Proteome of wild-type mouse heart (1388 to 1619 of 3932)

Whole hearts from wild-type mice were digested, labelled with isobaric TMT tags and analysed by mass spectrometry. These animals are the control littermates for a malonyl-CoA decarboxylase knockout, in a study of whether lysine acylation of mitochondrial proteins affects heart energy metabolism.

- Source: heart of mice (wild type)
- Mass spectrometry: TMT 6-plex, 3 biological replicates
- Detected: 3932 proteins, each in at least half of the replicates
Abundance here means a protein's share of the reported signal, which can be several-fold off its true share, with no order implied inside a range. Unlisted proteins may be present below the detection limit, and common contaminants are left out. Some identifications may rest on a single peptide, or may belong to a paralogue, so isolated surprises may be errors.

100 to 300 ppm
- Abcb10, ATP-binding cassette sub-family B member 10, mitochondrial
- Adck1, AarF domain-containing protein kinase 1
- Akap12, A-kinase anchor protein 12
- Ampd3, AMP deaminase 3
- Api5, Apoptosis inhibitor 5
- Appl1, DCC-interacting protein 13-alpha
- Arl8b, ADP-ribosylation factor-like protein 8B
- Arpc1b, Actin-related protein 2/3 complex subunit 1B
- Arpc4, Actin-related protein 2/3 complex subunit 4
- Arpp19, cAMP-regulated phosphoprotein 19
- B2m, Beta-2-microglobulin
- Bag6, Large proline-rich protein BAG6
- Bckdk, Branched-chain alpha-ketoacid dehydrogenase kinase
- Bgn, Biglycan
- Capn1, Calpain-1 catalytic subunit
- Capza1, Capping protein (Actin filament) muscle Z-line, alpha 1
- Capzb, F-actin-capping protein subunit beta
- Cav3, Caveolin-3
- Cbx3, Cbx3 protein
- Ccdc51, Mitochondrial potassium channel
- Cd47, Leukocyte surface antigen CD47
- Chchd6, MICOS complex subunit Mic25
- Chmp1a, Charged multivesicular body protein 1a
- Clasp2, CLIP-associating protein 2
- Coa3, Cytochrome c oxidase assembly factor 3 homolog, mitochondrial
- Col1a2, Collagen alpha-2(I) chain
- Cse1l, Exportin-2
- Csnk2a1, Casein kinase II subunit alpha
- Cyb5r1, NADH-cytochrome b5 reductase 1
- Dars2, Aspartate--tRNA ligase, mitochondrial
- Dbnl, Drebrin-like protein
- Ddx6, Probable ATP-dependent RNA helicase DDX6
- Dhrs1, Dehydrogenase/reductase SDR family member 1
- Eif1ax, Eukaryotic translation initiation factor 1A, X-chromosomal
- Eif3b, Eukaryotic translation initiation factor 3 subunit B
- Eif3d, Eukaryotic translation initiation factor 3 subunit D
- Eif3l, Eukaryotic translation initiation factor 3 subunit L
- Fau, Ubiquitin-like FUBI-ribosomal protein eS30 fusion protein
- Fdxr, NADPH:adrenodoxin oxidoreductase, mitochondrial
- Fhod3, FH1/FH2 domain-containing protein 3
- Flii, Protein flightless-1 homolog
- Gcn1, Stalled ribosome sensor GCN1
- Gcsh, Glycine cleavage system H protein, mitochondrial
- Gm3839, Glyceraldehyde-3-phosphate dehydrogenase
- Hdgf, Hepatoma-derived growth factor
- Iba57, Iron-sulfur cluster assembly factor IBA57, mitochondrial
- Ilf2, Interleukin enhancer-binding factor 2
- Isca2, Iron-sulfur cluster assembly 2 homolog, mitochondrial
- Map2k1, Dual specificity mitogen-activated protein kinase kinase 1
- Map2k3, Dual specificity mitogen-activated protein kinase kinase 3
- Marcks, Myristoylated alanine-rich C-kinase substrate
- Mars2, Methionine--tRNA ligase, mitochondrial
- Mcts1, Malignant T-cell-amplified sequence 1
- Mfn2, Mitofusin-2
- Mrps16, Small ribosomal subunit protein bS16m
- Mrps17, Small ribosomal subunit protein uS17m
- Mrps26, Small ribosomal subunit protein mS26
- Mrps7, Small ribosomal subunit protein uS7m
- Nadk2, NAD kinase 2, mitochondrial
- Nans, N-acetylneuraminate-9-phosphate synthase
- Napa, Alpha-soluble NSF attachment protein
- Nedd4, E3 ubiquitin-protein ligase NEDD4
- Nubpl, Iron-sulfur cluster transfer protein NUBPL
- Nup93, Nuclear pore complex protein Nup93
- Oxa1l, Mitochondrial inner membrane protein OXA1L
- Pabpc1, Polyadenylate-binding protein 1
- Parva, Alpha-parvin
- Pcbd2, Pterin-4-alpha-carbinolamine dehydratase 2
- Pcp4l1, Purkinje cell protein 4-like protein 1
- Pcyox1, Prenylcysteine oxidase 1
- Podxl, Podocalyxin
- Ppp1cb, Serine/threonine-protein phosphatase PP1-beta catalytic subunit
- Prpf19, Pre-mRNA-processing factor 19
- Ranbp1, Ran-specific GTPase-activating protein
- Rbm38, RNA-binding protein 38
- Rbm39, RNA-binding protein 39
- Rdh14, Retinol dehydrogenase 14
- Rpl19, Large ribosomal subunit protein eL19
- Rps15, Small ribosomal subunit protein uS19
- Rtn4, Reticulon-4
- S100a10, Protein S100-A10
- Samhd1, Deoxynucleoside triphosphate triphosphohydrolase SAMHD1
- Sco1, Protein SCO1 homolog, mitochondrial
- Serpind1, Heparin cofactor 2
- Slc30a9, Proton-coupled zinc antiporter SLC30A9, mitochondrial
- Slc35a4, Probable UDP-sugar transporter protein SLC35A4
- Slc4a1, Band 3 anion transport protein
- Snrpn, Small nuclear ribonucleoprotein-associated protein N
- Snx5, Sorting nexin-5
- Sorbs2, Sorbin and SH3 domain-containing protein 2
- Srsf2, Serine/arginine-rich splicing factor 2
- Srsf3, Serine/arginine-rich splicing factor 3
- Stom, Stomatin
- Supv3l1, ATP-dependent RNA helicase SUPV3L1, mitochondrial
- Tars3, Threonine--tRNA ligase 2, cytoplasmic
- Tbca, Tubulin-specific chaperone A
- Thrap3, Thyroid hormone receptor-associated protein 3
- Tmed9, Transmembrane emp24 domain-containing protein 9
- Tmod3, Tropomodulin-3
- Tmx1, Thioredoxin-related transmembrane protein 1
- Tomm22, Mitochondrial import receptor subunit TOM22 homolog
- Top2b, DNA topoisomerase 2-beta
- Txndc12, Thioredoxin domain-containing protein 12
- Ubl4a, Ubiquitin-like protein 4A
- Ucp3, Putative mitochondrial transporter UCP3
- Uqcr11, Cytochrome b-c1 complex subunit 10
- Wbp2, WW domain-binding protein 2

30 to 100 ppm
- Actr1a, Alpha-centractin
- Acy3, N-acyl-aromatic-L-amino acid amidohydrolase (carboxylate-forming)
- Adgrl2, Adhesion G protein-coupled receptor L2
- Adrm1b, Proteasomal ubiquitin receptor ADRM1
- Afdn, Afadin
- Afm, Afamin
- AK157302, Iron-sulfur cluster assembly 1 homolog, mitochondrial
- Ambp, Protein AMBP
- Aoc3, Amine oxidase [copper-containing] 3
- Arhgap1, Rho GTPase-activating protein 1
- Arih1, E3 ubiquitin-protein ligase ARIH1
- Asah1, Acid ceramidase
- Atp5mc2, ATP synthase F(0) complex subunit C2, mitochondrial
- Bola2, BolA-like protein 2
- Bzw1, Basic leucine zipper and W2 domain-containing protein 1
- C8b, Complement component C8 beta chain
- Ca4, Carbonic anhydrase 4
- Cbr2, Carbonyl reductase [NADPH] 2
- Cd34, Hematopoietic progenitor cell antigen CD34
- Cdv3, Protein CDV3
- Chmp2b, Charged multivesicular body protein 2b
- Clta, Clathrin light chain
- Cmc2, COX assembly mitochondrial protein 2 homolog
- Coro1a, Coronin-1A
- Cpped1, Serine/threonine-protein phosphatase CPPED1
- Cr1l, Complement component receptor 1-like protein
- Cul1, Cullin-1
- Cul4a, Cullin-4A
- Czib, CXXC motif containing zinc binding protein
- Ddx19a, ATP-dependent RNA helicase DDX19A
- Diablo, Diablo IAP-binding mitochondrial protein
- Dkc1, H/ACA ribonucleoprotein complex subunit DKC1
- Dnajc3, DnaJ homolog subfamily C member 3
- Dpp3, Dipeptidyl peptidase 3
- Dtymk, Thymidylate kinase
- Eif3e, Eukaryotic translation initiation factor 3 subunit E
- Eif4e, Eukaryotic translation initiation factor 4E
- Epb41l2, Band 4.1-like protein 2
- Esyt1, Extended synaptotagmin-1
- Fam234a, Protein FAM234A
- Fars2, Phenylalanine--tRNA ligase, mitochondrial
- Fgf1, Fibroblast growth factor 1
- Flad1, FAD synthase
- Fmo1, Flavin-containing monooxygenase 1
- Get3, ATPase GET3
- Glrx2, Glutaredoxin-2, mitochondrial
- Gls, Glutaminase kidney isoform, mitochondrial
- Gpx1, Glutathione peroxidase 1
- H2ac21, Histone H2A type 2-B
- Hnrnpa0, Heterogeneous nuclear ribonucleoprotein A0
- Hnrnpr, Heterogeneous nuclear ribonucleoprotein R
- Hprt1, Hypoxanthine-guanine phosphoribosyltransferase
- Inpp1, Inositol polyphosphate 1-phosphatase
- Jmjd6, Bifunctional arginine demethylase and lysyl-hydroxylase JMJD6
- Khsrp, Far upstream element-binding protein 2
- Kpna3, Importin subunit alpha-4
- Lactb2, Endoribonuclease LACTB2
- Lamp1, Lysosome-associated membrane glycoprotein 1
- Lias, Lipoyl synthase, mitochondrial
- Lman2, Vesicular integral-membrane protein VIP36
- Lpp, Lipoma-preferred partner homolog
- Lrrc39, Leucine-rich repeat-containing protein 39
- Maip1, m-AAA protease-interacting protein 1, mitochondrial
- Mapkapk2, MAP kinase-activated protein kinase 2
- Mars, Methionine--tRNA ligase, cytoplasmic
- Micos10, MICOS complex subunit Mic10
- Mmab, Corrinoid adenosyltransferase MMAB
- Mrpl17, Large ribosomal subunit protein bL17m
- Mrpl57, Large ribosomal subunit protein mL63
- Mrps35, 28S ribosomal protein S35, mitochondrial
- Mtch1, Mitochondrial carrier homolog 1
- Mtpn, Myotrophin
- Myh3, Myosin-3
- Nit1, Deaminated glutathione amidase
- Nppa, Natriuretic peptides A
- Nudt19, Acyl-coenzyme A diphosphatase NUDT19
- Nudt2, Bis(5'-nucleosyl)-tetraphosphatase [asymmetrical]
- Nudt9, ADP-ribose pyrophosphatase, mitochondrial
- Ogn, Mimecan
- Pafah1b2, Platelet-activating factor acetylhydrolase IB subunit alpha2
- Pfdn4, Prefoldin subunit 4
- Phkb, Phosphorylase b kinase regulatory subunit beta
- Pi4ka, Phosphatidylinositol 4-kinase alpha
- Poldip2, Polymerase delta-interacting protein 2
- Ppp1ca, Serine/threonine-protein phosphatase PP1-alpha catalytic subunit
- Ppp3ca, Protein phosphatase 3 catalytic subunit alpha
- Prkcsh, Glucosidase 2 subunit beta
- Prodh, Proline dehydrogenase 1, mitochondrial
- Prune1, Exopolyphosphatase PRUNE1
- Ptcd2, Pentatricopeptide repeat-containing protein 2, mitochondrial
- Pxn, Paxillin
- Rab14, Ras-related protein Rab-14
- Rad23b, UV excision repair protein RAD23 homolog B
- Ranbp3, Ran-binding protein 3
- Rdh13, Retinol dehydrogenase 13
- Sar1a, GTP-binding protein SAR1a
- Sarnp, SAP domain-containing ribonucleoprotein
- Sept8, Septin-8
- Septin9, Septin-9
- Sgcg, Gamma-sarcoglycan
- Sh3bgrl, Adapter Sh3bgrl
- Slc25a31, ADP/ATP translocase 4
- Slc9a3r2, Na(+)/H(+) exchange regulatory cofactor NHE-RF
- Spart, Spartin
- Stk24, Serine/threonine-protein kinase 24
- Stx7, Syntaxin-7
- Surf1, Surfeit locus protein 1
- Tacc2, Transforming acidic coiled-coil-containing protein 2
- Tigar, Fructose-2,6-bisphosphatase TIGAR
- Tnxb, Tenascin X
- Trip10, Cdc42-interacting protein 4
- Trmu, Mitochondrial tRNA-specific 2-thiouridylase 1
- Tubb4b, Tubulin beta-4B chain
- Uba2, SUMO-activating enzyme subunit 2
- Ube2i, SUMO-conjugating enzyme UBC9
- Ubxn4, UBX domain containing 2, isoform CRA_a
- Uqcc1, Ubiquinol-cytochrome c reductase complex assembly factor 1
- Usp4, Ubiquitin carboxyl-terminal hydrolase 4
- Vat1, Synaptic vesicle membrane protein VAT-1 homolog
- Vps13c, Intermembrane lipid transfer protein VPS13C
- Vps26a, Vacuolar protein sorting-associated protein 26A
- Vtn, Vitronectin
- Wfs1, Wolframin
- Xpo1, Exportin-1
- Ybx1, Y-box-binding protein 1